**Homo sapiens TRIM16L – Tripartite motif-containing protein 16-like protein**

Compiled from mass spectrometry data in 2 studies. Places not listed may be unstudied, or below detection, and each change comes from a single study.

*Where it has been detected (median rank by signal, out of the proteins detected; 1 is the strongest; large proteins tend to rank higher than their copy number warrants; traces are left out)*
  urinary bladder  #2800 of 4600 (1 study)

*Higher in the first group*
  tamoxifen-resistant (TAMR) cells with 4-hydroxytamoxifen vs parental cells in normal medium, in human MCF7 breast cancer cells: 2.5-fold (n=3)

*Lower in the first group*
  long-term estrogen-deprived (LTED) cells in their own estrogen-free medium vs parental cells in normal medium, in human MCF7 breast cancer cells: 1.5-fold (n=3)